== SMOC1 SPARC related modular calcium binding 1, Bos taurus [A0JNE0] ==

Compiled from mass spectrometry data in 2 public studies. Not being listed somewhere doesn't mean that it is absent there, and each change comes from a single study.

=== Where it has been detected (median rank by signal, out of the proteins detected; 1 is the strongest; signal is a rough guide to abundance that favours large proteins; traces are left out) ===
vitreous humor — no. 440 of 1200 (1 study)

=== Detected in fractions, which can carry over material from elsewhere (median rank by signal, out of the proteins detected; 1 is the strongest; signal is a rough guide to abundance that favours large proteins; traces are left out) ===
articular cartilage, culture medium — no. 53 of 470 (1 study)

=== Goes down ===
TNFα/IL-6/sIL-6R cytokines vs untreated [culture medium of knee articular cartilage explants from 1-2-week-old calves]: 5.5× (n=3)
injury plus cytokines vs untreated [culture medium of knee articular cartilage explants from 1-2-week-old calves]: 3× (n=3)
dexamethasone vs untreated [culture medium of knee articular cartilage explants from 1-2-week-old calves]: 2.3× (n=3)
dexamethasone vs none, both after mechanical injury [culture medium of knee articular cartilage explants from 1-2-week-old calves]: 1.7× (n=3)